Leishmania donovani LDBPK_281540, DNA polymerase kappa [E9BJM5]

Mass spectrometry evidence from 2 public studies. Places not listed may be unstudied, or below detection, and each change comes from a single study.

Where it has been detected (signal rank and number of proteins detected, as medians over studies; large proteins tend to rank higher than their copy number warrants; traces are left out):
- cultured cells	rank 1600 of 5800 (2 studies, 1000 to 2200)
- axenic amastigotes	rank 1400 of 2500 (1 study)

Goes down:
- Leishmania donovani ornithine decarboxylase deletion (del-odc) promastigotes | 48 h putrescine starvation vs putrescine-supplemented 0 h | 1.5-fold (n=3)